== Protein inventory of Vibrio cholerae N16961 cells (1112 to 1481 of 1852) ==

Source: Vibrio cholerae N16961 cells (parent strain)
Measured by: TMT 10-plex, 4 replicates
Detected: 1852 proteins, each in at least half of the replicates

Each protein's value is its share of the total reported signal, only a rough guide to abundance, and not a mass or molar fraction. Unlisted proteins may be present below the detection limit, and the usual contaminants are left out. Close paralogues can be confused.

Rank	Symbol	Name	Share (ppm)
1112	fnr	Fumarate and nitrate reduction regulatory protein	74
1113	rnpA	Ribonuclease P protein component	74
1114	VC_1249	Glycine cleavage system transcriptional repressor	74
1115	VC_0235	Lipopolysaccharide biosynthesis protein, putative	74
1116	VC_A0058	LysM domain-containing protein	74
1117	VC_2344	PilZ domain-containing protein	73
1118	VC_1185	GGDEF family protein	73
1119	VC_2649	Serine acetyltransferase	73
1120	VC_1161	Gonadoliberin III-related protein	73
1121	VC_0076	Universal stress protein	73
1122	VC_1508	Nucleotide-binding protein VC_1508	73
1123	VC_0617	Peptide ABC transporter, ATP-binding protein	73
1124	trpB	Tryptophan synthase beta chain	73
1125	VC_1156	Histidine kinase	72
1126	htpX	Protease HtpX	72
1127	VC_2222	Smr domain-containing protein	72
1128	VC_A1059	Putative pseudouridine methyltransferase	72
1129	rimK	Probable alpha-L-glutamate ligase	71
1130	VC_A0225	Glutamine amidotransferase type-2 domain-containing protein	71
1131	VC_1376	GGDEF family protein	71
1132	VC_0648	Lipoprotein NlpI	70
1133	VC_2500	Lipopolysaccharide export system permease protein LptF	70
1134	VC_0486	Transcriptional regulator, DeoR family	69
1135	hemF	Oxygen-dependent coproporphyrinogen-III oxidase	69
1136	VC_2093	GTP cyclohydrolase 1 type 2 homolog	69
1137	prpB	2-methylisocitrate lyase	69
1138	hisA	1-(5-phosphoribosyl)-5-[(5-phosphoribosylamino)methylideneamino] imidazole-4-carboxamide isomerase	69
1139	VC_0995	PTS system, N-acetylglucosamine-specific IIABC component	68
1140	VC_1067	GGDEF domain-containing protein	68
1141	VC_A0726	Molybdenum ABC transporter, periplasmic molybdenum-binding protein	68
1142	lpxB	Lipid-A-disaccharide synthase	67
1143	VC_2523	Arabinose 5-phosphate isomerase	67
1144	lpxD	UDP-3-O-acylglucosamine N-acyltransferase	67
1145	VC_1765	Type I site-specific deoxyribonuclease	67
1146	pyrC	Dihydroorotase	67
1147	VC_1152	HDOD domain-containing protein	67
1148	lapB	Lipopolysaccharide assembly protein B	67
1149	VC_A0182	Sigma-54 dependent transcriptional regulator	66
1150	VC_0315	CDP-diacylglycerol--serine O-phosphatidyltransferase	66
1151	VC_1338	Aconitate hydratase	66
1152	VC_0720	Phosphate regulon sensor protein PhoR	66
1153	nqrE	Na(+)-translocating NADH-quinone reductase subunit E	66
1154	VC_A0645	VOC domain-containing protein	66
1155	VC_0026	Zinc-binding alcohol dehydrogenase	65
1156	VC_2647	Transcriptional regulator	65
1157	VC_1085	Histidine kinase	65
1158	argR	Arginine repressor	65
1159	VC_2232	TIGR03503 family protein	65
1160	VC_0400	MSHA biogenesis protein MshJ	65
1161	VC_A0901	DSBA domain-containing protein	65
1162	VC_1375	DUF2760 domain-containing protein	65
1163	VC_1303	Aminodeoxychorismate synthase	65
1164	ntrC	DNA-binding transcriptional regulator NtrC	65
1165	vxrA	Sensor histidine kinase VxrA	64
1166	VC_2099	Flavodoxin	64
1167	VC_1364	Hydrolase, haloacid dehalogenase-like family	63
1168	VC_A0074	GGDEF family protein	63
1169	epsM	Type II secretion system protein M	63
1170	VC_2453	Phosphorelay protein LuxU	63
1171	glnD	Bifunctional uridylyltransferase/uridylyl-removing enzyme	63
1172	fabH2	Beta-ketoacyl-[acyl-carrier-protein] synthase III 2	63
1173	anmK	Anhydro-N-acetylmuramic acid kinase	63
1174	rfaH	Transcription antitermination protein RfaH	62
1175	cysH	Phosphoadenosine 5'-phosphosulfate reductase	62
1176	fdhD	Sulfur carrier protein FdhD	62
1177	VC_2524	3-deoxy-D-manno-octulosonate 8-phosphate phosphatase KdsC	62
1178	VC_2750	GGDEF family protein	61
1179	VC_0551	Oxaloacetate decarboxylase beta chain	61
1180	rsmG	Ribosomal RNA small subunit methyltransferase G	61
1181	VC_A0511	Anaerobic ribonucleoside-triphosphate reductase	61
1182	fhs	Formate--tetrahydrofolate ligase	61
1183	glgC2	Glucose-1-phosphate adenylyltransferase 2	60
1184	VC_0249	RfbL protein	60
1185	ubiD	3-octaprenyl-4-hydroxybenzoate carboxy-lyase	60
1186	metAS	Homoserine O-succinyltransferase	60
1187	trpCF	Tryptophan biosynthesis protein TrpCF	60
1188	truD	tRNA pseudouridine synthase D	60
1189	VC_A0540	Formate transporter 1, putative	60
1190	VC_A1071	Sodium/proline symporter	60
1191	VC_1664	ABC transporter, periplasmic substrate-binding protein, putative	60
1192	VC_A0954	Chemotaxis protein CheV, putative	59
1193	VC_2557	TIGR03899 family protein	59
1194	VC_0480	Small-conductance mechanosensitive channel	59
1195	lexA	LexA repressor	58
1196	mutL	DNA mismatch repair protein MutL	58
1197	lpxC	UDP-3-O-acyl-N-acetylglucosamine deacetylase	58
1198	VC_A0960	GGDEF family protein	58
1199	dnaQ	DNA polymerase III subunit epsilon	58
1200	VC_A0584	Glutathione S-transferase, putative	58
1201	VC_1079	Threonylcarbamoyl-AMP synthase	58
1202	VC_A0830	Transcriptional regulator, LysR family	57
1203	VC_0122	Adenylate cyclase	57
1204	aroK	Shikimate kinase	57
1205	VC_2206	Lipoprotein	57
1206	darP	Dual-action ribosomal maturation protein DarP	57
1207	VC_A1083	EAL domain-containing protein	57
1208	lplA	Lipoate-protein ligase A	57
1209	VC_0406	MSHA biogenesis protein MshG	56
1210	rluC	Ribosomal large subunit pseudouridine synthase C	56
1211	VC_2081	High-affinity zinc uptake system protein ZnuA	56
1212	dam	DNA adenine methylase	56
1213	VC_A0592	MutT/nudix family protein	56
1214	VC_0611	Phosphoglucomutase/phosphomannomutase, putative	56
1215	VC_1775	Transcriptional regulator, RpiR family	56
1216	VC_A1086	Response regulator	56
1217	VC_2026	Large ribosomal RNA subunit accumulation protein YceD	55
1218	VC_2693	Histidine kinase	55
1219	rnfC	Ion-translocating oxidoreductase complex subunit C	55
1220	VC_2130	Flagellum-specific ATP synthase FliI	55
1221	VC_0420	YhdP central domain-containing protein	55
1222	VC_0963	VisC-related protein	55
1223	VC_A1055	Transcriptional regulator, LysR family	54
1224	minC	Probable septum site-determining protein MinC	54
1225	VC_0914	Multidrug resistance protein, putative	54
1226	cgtA	GTPase Obg/CgtA	54
1227	VC_0312	NAD(P)H-flavin reductase	54
1228	VC_A0227	Iron(III) ABC transporter, periplasmic iron-compound-binding protein	54
1229	VC_0616	Peptide ABC transporter, ATP-binding protein	53
1230	trpA	Tryptophan synthase alpha chain	53
1231	VC_1213	Transcriptional regulator, LuxR family	53
1232	VC_1306	YcjX family protein	53
1233	VC_0880	Efflux pump component MtrF	53
1234	VC_A0594	Hemolysin	53
1235	VC_0068	Transcriptional regulator, LysR family	53
1236	VC_1406	Methyl-accepting chemotaxis protein	53
1237	VC_A0862	Long-chain fatty acid transport protein	52
1238	speG	Spermidine N(1)-acetyltransferase	52
1239	VC_2271	Riboflavin biosynthesis protein RibD	52
1240	dusA	tRNA-dihydrouridine(20/20a) synthase	52
1241	VC_A0489	Plasmid stabilization system protein	52
1242	VC_0705	Bifunctional chorismate mutase/prephenate dehydratase	52
1243	VC_0097	Flagellar protein FliL	51
1244	VC_1910	tRNA-(MS[2]IO[6]A)-hydroxylase	51
1245	VC_0089	Cytochrome c551 peroxidase	51
1246	VC_0047	LysM domain-containing protein	51
1247	VC_A0545	5`-nucleotidase, putative	50
1248	VC_0728	PPK2 domain-containing protein	50
1249	fabZ	3-hydroxyacyl-[acyl-carrier-protein] dehydratase FabZ	50
1250	cdd	Cytidine deaminase	50
1251	VC_1831	Histidine kinase	50
1252	cheB3	Protein-glutamate methylesterase/protein-glutamine glutaminase 3	50
1253	slmA	Nucleoid occlusion factor SlmA	50
1254	nspC	Carboxynorspermidine/carboxyspermidine decarboxylase	50
1255	VC_1359	Amino acid ABC transporter, ATP-binding protein	49
1256	VC_2345	Phosphoserine phosphatase	49
1257	rpe	Ribulose-phosphate 3-epimerase	49
1258	VC_1966	PlsC domain-containing protein	49
1259	VC_1505	Uncharacterized protein	49
1260	VC_0265	Mechanosensing system component YbdG	49
1261	VC_0259	Lipopolysaccharide biosynthesis protein RfbV	49
1262	VC_A0803	Serine protease, putative	49
1263	nnr	Bifunctional NAD(P)H-hydrate repair enzyme Nnr	48
1264	VC_A0618	Molybdopterin biosynthesis MoeB protein	48
1265	lpxL	Lipid A biosynthesis lauroyltransferase	48
1266	VC_1084	Histidine kinase	48
1267	VC_1120	Amino_oxidase domain-containing protein	48
1268	metN	Methionine import ATP-binding protein MetN	48
1269	VC_1527	Molybdopterin molybdenumtransferase	48
1270	nudC	NAD-capped RNA hydrolase NudC	48
1271	mrdA	Peptidoglycan D,D-transpeptidase MrdA	48
1272	VC_2435	ADP-ribose pyrophosphatase	47
1273	rlpA	Endolytic peptidoglycan transglycosylase RlpA	47
1274	VC_1155	Response regulator	47
1275	cheR2	Chemotaxis protein methyltransferase 2	47
1276	VC_1876	UPF0434 protein VC_1876	47
1277	moaE	Molybdopterin synthase catalytic subunit	47
1278	VC_0632	D-alanyl-D-alanine carboxypeptidase/D-alanyl-D-alanine-endopeptidase	47
1279	dsdA	Probable D-serine dehydratase	47
1280	glsA	Glutaminase	47
1281	VC_1443	Uncharacterized protein	47
1282	cheR3	Chemotaxis protein methyltransferase 3	46
1283	gloB	Hydroxyacylglutathione hydrolase	46
1284	VC_A0129	Ribose ABC transporter, permease protein	46
1285	VC_2739	AsmA domain-containing protein	46
1286	flgI	Flagellar P-ring protein	46
1287	VC_0896	Transcriptional regulator, LysR family	46
1288	trhO	tRNA uridine(34) hydroxylase	46
1289	VC_1427	Spermidine/putrescine ABC transporter, permease protein	46
1290	VC_A0919	Uncharacterized protein	46
1291	VC_A0837	Hemolysin, putative	45
1292	VC_A1056	Methyl-accepting chemotaxis protein	45
1293	VC_A1068	Transcriptional regulator, AsnC family	45
1294	cysA	Sulfate/thiosulfate import ATP-binding protein CysA	45
1295	VC_A0656	Fructokinase	45
1296	VC_0175	Deoxycytidylate deaminase-related protein	45
1297	VC_1449	Uncharacterized protein	45
1298	VC_2282	Succinylglutamate desuccinylase/Aspartoacylase catalytic domain-containing protein	45
1299	VC_2014	Uncharacterized protein	45
1300	VC_A0112	FHA domain-containing protein	45
1301	VC_A0178	FrnE protein	45
1302	ppnP	Pyrimidine/purine nucleoside phosphorylase	45
1303	VC_1594	Aldose 1-epimerase	44
1304	VC_1358	Uncharacterized membrane protein VC_1358	44
1305	VC_0547	Aspartokinase	44
1306	VC_0335	NlpD-related protein	44
1307	VC_A0279	Transcriptional regulator, HTH_3 family	44
1308	VC_2332	Acetyltransferase, GNAT family	44
1309	VC_A0101	EAL domain-containing protein	44
1310	VC_1216	GGDEF family protein	44
1311	trmA	tRNA/tmRNA (uracil-C(5))-methyltransferase	43
1312	fliD	Flagellar hook-associated protein 2	43
1313	VC_1968	Transcriptional regulator, HTH_3 family	43
1314	VC_A0346	H-REV 107-related protein	43
1315	VC_2418	Thiol:disulfide interchange protein	43
1316	VC_2205	Polar flagellar FlgN	43
1317	yihI	Der GTPase-activating protein YihI	43
1318	VC_A0838	OsmC/Ohr family protein	42
1319	nfo	Probable endonuclease 4	42
1320	VC_0421	CN hydrolase domain-containing protein	42
1321	fliA	RNA polymerase sigma factor FliA	42
1322	dtd	D-aminoacyl-tRNA deacylase	42
1323	VC_1145	Putative transport protein VC_1145	42
1324	dctP	C4-dicarboxylate-binding periplasmic protein DctP	42
1325	murQ2	N-acetylmuramic acid 6-phosphate etherase 2	42
1326	VC_A0194	Potassium channel protein, putative	42
1327	VC_A0205	Anaerobic C4-dicarboxylate transporter	41
1328	ruvB	Holliday junction branch migration complex subunit RuvB	41
1329	VC_1860	Exodeoxyribonuclease III	41
1330	VC_0886	DUF3549 domain-containing protein	41
1331	VC_A0043	N-acetyltransferase domain-containing protein	41
1332	murE	UDP-N-acetylmuramoyl-L-alanyl-D-glutamate--2,6-diaminopimelate ligase	41
1333	VC_A0439	Microcin immunity protein MccF	40
1334	VC_A0981	PBPb domain-containing protein	40
1335	VC_2517	Phospholipid-binding protein MlaC	40
1336	VC_1286	Transcriptional regulator, LacI family	40
1337	VC_1337	Citrate synthase	40
1338	murI	Glutamate racemase	40
1339	VC_1405	Methyl-accepting chemotaxis protein	40
1340	VC_0629	Multidrug resistance protein, putative	40
1341	VC_1585	Catalase	39
1342	VC_0149	Cell division protein FtsX	39
1343	hupA	DNA-binding protein HU-alpha	39
1344	VC_0403	MSHA biogenesis protein MshM	39
1345	VC_1516	Iron-sulfur cluster-binding protein	39
1346	VC_2529	RNA polymerase sigma-54 factor	39
1347	VC_0416	Cell shape-determining protein MreC	39
1348	VC_2007	Transcriptional regulator, ROK family	39
1349	VC_0753	2Fe-2S ferredoxin	38
1350	VC_1077	Uncharacterized protein	38
1351	VC_1741	Transcriptional regulator, TetR family	38
1352	VC_A0549	PhnA protein	38
1353	VC_A0848	GGDEF family protein	38
1354	VC_A0894	Probable phosphatase VC_A0894	38
1355	pstB1	Phosphate import ATP-binding protein PstB 1	38
1356	VC_A0447	Methyltransferase	38
1357	VC_0274	Lipoprotein	38
1358	menD	2-succinyl-5-enolpyruvyl-6-hydroxy-3-cyclohexene-1-carboxylate synthase	38
1359	VC_1353	GGDEF family protein	37
1360	VC_1684	Peptide ABC transporter, ATP-binding protein	37
1361	apaG	Protein ApaG	37
1362	recG	ATP-dependent DNA helicase RecG	37
1363	VC_A0029	Transcriptional regulator, putative	37
1364	dapF	Diaminopimelate epimerase	37
1365	VC_1896	Lipoprotein	37
1366	cspA	Cold shock-like protein CspA	37
1367	fmt	Methionyl-tRNA formyltransferase	37
1368	shyC	Peptidoglycan DD-endopeptidase ShyC	36
1369	VC_1997	Lipoprotein	36
1370	VC_2638	Pyridine nucleotide-disulfide oxidoreductase, class I	36
1371	VC_0667	Oxidoreductase Tas, aldo/keto reductase family	36
1372	cdpA	Cyclic di-GMP phosphodiesterase CdpA	36
1373	VC_1394	Methyl-accepting chemotaxis protein	36
1374	lipB	Octanoyltransferase	36
1375	VC_1555	YhcH/YjgK/YiaL family protein	36
1376	VC_1641	EAL domain-containing protein	36
1377	srkA	Stress response kinase A	36
1378	VC_A0752	Thioredoxin 2	35
1379	VC_A0588	Peptide ABC transporter, ATP-binding protein, putative	35
1380	luxQ	Autoinducer 2 sensor kinase/phosphatase LuxQ	35
1381	VC_A0316	Acetyltransferase, putative	35
1382	VC_0492	ABC-three component systems C-terminal domain-containing protein	35
1383	VC_2531	PTS system, nitrogen regulatory IIA component	35
1384	nqrD	Na(+)-translocating NADH-quinone reductase subunit D	35
1385	lolB	Outer-membrane lipoprotein LolB	34
1386	VC_A0685	Iron(III) ABC transporter, periplasmic iron-compound-binding protein	34
1387	dadA	D-amino acid dehydrogenase	34
1388	VC_A0567	DUF2861 domain-containing protein	34
1389	VC_2445	General secretion pathway protein A	34
1390	VC_1498	GAF domain-containing protein	34
1391	rsmB	Ribosomal RNA small subunit methyltransferase B	34
1392	VC_1423	Chromosome segregation ATPase	34
1393	VC_2337	Transcriptional regulator, LacI family	34
1394	VC_0628	HlyD_D23 domain-containing protein	34
1395	VC_1718	DUF218 domain-containing protein	34
1396	VC_A0052	IS1 family transposase	34
1397	ttcA	tRNA-cytidine(32) 2-sulfurtransferase	33
1398	VC_2162	Permease PerM, putative	33
1399	VC_0502	Type IV pilin, putative	33
1400	VC_0783	Lactamase_B domain-containing protein	33
1401	VC_A0621	Transcriptional regulator, SorC family	33
1402	VC_0353	Uncharacterized protein	33
1403	VC_A0585	Glutathione S-transferase, putative	33
1404	VC_A0071	Phosphate transport system permease protein	33
1405	VC_2311	HesA/MoeB/ThiF family protein	33
1406	VC_A0882	Non-hemolytic enterotoxin lytic component L1	33
1407	VC_A0144	Immunogenic protein	33
1408	rstR1	Cryptic phage CTXphi transcriptional repressor RstR	33
1409	VC_1266	Peptidase_M75 domain-containing protein	33
1410	VC_0516	Phage integrase	33
1411	VC_1023	Putative gluconeogenesis factor	32
1412	VC_1372	GGDEF family protein	32
1413	VC_0992	Glutathione-regulated potassium-efflux system protein KefB, putative	32
1414	VC_1291	Cyclic nucleotide binding protein	32
1415	hlyA	Hemolysin	32
1416	VC_2229	Glutamine amidotransferase type-2 domain-containing protein	32
1417	VC_2112	YfcL protein	32
1418	ydiU	Protein nucleotidyltransferase YdiU	32
1419	VC_A0212	Sugar ABC transporter ATPase	32
1420	VC_A0042	Cyclic di-GMP binding protein VCA0042	32
1421	VC_A0142	C4-dicarboxylate transport transcriptional regulatory protein	32
1422	VC_2070	Phosphohistidine phosphatase	32
1423	VC_0764	Alanyl-tRNA synthetase-related protein	32
1424	VC_2097	Esterase/lipase YbfF, putative	31
1425	VC_0456	dITP/XTP pyrophosphatase	31
1426	rimP	Ribosome maturation factor RimP	31
1427	ruvA	Holliday junction branch migration complex subunit RuvA	31
1428	VC_0129	Hydrolase, haloacid dehalogenase-like family	31
1429	VC_A0719	Histidine kinase	31
1430	VC_A0510	Nucleotide pyrophosphatase	31
1431	nhaR	Transcriptional activator protein NhaR	31
1432	VC_1659	YbhG-like alpha-helical hairpin domain-containing protein	31
1433	ftsI	Peptidoglycan D,D-transpeptidase FtsI	31
1434	VC_0603	PNPLA domain-containing protein	31
1435	VC_1535	Methyl-accepting chemotaxis protein	31
1436	VC_0533	Lipoprotein NlpD	31
1437	VC_A0997	DUF445 domain-containing protein	30
1438	VC_0229	Lipopolysaccharide synthesis protein WavE	30
1439	lptA	Lipopolysaccharide export system protein LptA	30
1440	argG	Argininosuccinate synthase	30
1441	VC_0039	SpoOM-related protein	30
1442	VC_0159	RNA-binding protein	30
1443	VC_A0930	Inner membrane protein YedI	30
1444	VC_A0077	Sulfate permease family protein	29
1445	prmC	Release factor glutamine methyltransferase	29
1446	pcm	Protein-L-isoaspartate O-methyltransferase	29
1447	VC_A0032	Uncharacterized protein	29
1448	VC_0524	7,8-dihydroneopterin aldolase	29
1449	VC_1722	DNA transformation protein TfoX	29
1450	VC_2370	Sensory box/GGDEF family protein	29
1451	VC_2212	Fe3+-citrate ABC transporter substrate-binding protein	29
1452	VC_2001	Putative glucose-6-phosphate 1-epimerase	29
1453	VC_1683	Peptide ABC transporter, ATP-binding protein	29
1454	uvrC	UvrABC system protein C	29
1455	VC_0343	tRNA threonylcarbamoyladenosine biosynthesis protein TsaE	29
1456	smg	Protein Smg homolog	29
1457	VC_A1063	Ornithine decarboxylase, inducible	29
1458	uppS	Ditrans,polycis-undecaprenyl-diphosphate synthase ((2E,6E)-farnesyl-diphosphate specific)	29
1459	VC_1310	DUF2947 domain-containing protein	29
1460	epsF	Type II secretion system protein F	28
1461	VC_A0969	Putative quercetin 2,3-dioxygenase VC_A0969	28
1462	fruA	PTS system fructose-specific EIIB'BC component	28
1463	surE	5'-nucleotidase SurE	28
1464	cpoB	Cell division coordinator CpoB	28
1465	VC_1319	Histidine kinase	28
1466	VC_1186	SanA protein	28
1467	VC_0398	MSHA biogenesis protein MshH	28
1468	VC_2426	Prepilin leader peptidase/N-methyltransferase	28
1469	VC_2735	Heat shock protein 15	28
1470	VC_0355	YheO-like PAS domain protein	28
1471	VC_0072	Sensory box/GGDEF family protein	27
1472	frsA	Esterase FrsA	27
1473	VC_0491	Uncharacterized protein	27
1474	VC_2637	Peroxiredoxin family protein/glutaredoxin	27
1475	VC_1606	Outer membrane protein	27
1476	hslO	33 kDa chaperonin	27
1477	VC_0401	MSHA biogenesis protein MshK	27
1478	VC_A0107	Type VI secretion system contractile sheath small subunit	27
1479	aroA	3-phosphoshikimate 1-carboxyvinyltransferase	27
1480	phhA	Phenylalanine-4-hydroxylase	27
1481	VC_0695	Phospho-2-dehydro-3-deoxyheptonate aldolase	26